== proteoglycan 4b (prg4b) in Danio rerio ==

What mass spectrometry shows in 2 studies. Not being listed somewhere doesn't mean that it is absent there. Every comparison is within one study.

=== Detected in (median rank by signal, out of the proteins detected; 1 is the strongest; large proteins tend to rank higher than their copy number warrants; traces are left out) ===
atrium | no. 1900 of 5300 (1 study)
ventricle | no. 2700 of 5000 (1 study)
sperm | no. 2700 of 4700 (1 study)